**Glycohyocholic acid**

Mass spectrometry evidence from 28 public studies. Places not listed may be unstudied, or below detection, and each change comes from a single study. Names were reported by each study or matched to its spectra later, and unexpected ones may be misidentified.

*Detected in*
* blood serum (Homo sapiens)  11 studies
* blood plasma (Homo sapiens)  10 studies
* feces (Homo sapiens)  2 studies
* urine (Homo sapiens)  2 studies
* duodenum (Homo sapiens with microbial community)  1 study
* jejunum (Homo sapiens with microbial community)  1 study
* blood serum (Homo sapiens with Plasmodium falciparum)  1 study
* liver (Homo sapiens)  1 study
* cecum (Mus musculus)  1 study
* gut contents (Mus musculus)  1 study
* blood plasma (Rattus norvegicus)  1 study
* gastrocnemius muscle (Rattus norvegicus)  1 study
* lung (Rattus norvegicus)  1 study
* liver (Rattus norvegicus)  1 study
* brown adipose tissue (Rattus norvegicus)  1 study
* white adipose tissue (Rattus norvegicus)  1 study
* kidney (Rattus norvegicus)  1 study
* heart (Rattus norvegicus)  1 study
* feces (microbial community with Homo sapiens)  1 study

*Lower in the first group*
* blood plasma of obese adults vs blood plasma of lean adults without neuropathy; obese with neuropathy vs lean controls: 2-fold (n=43)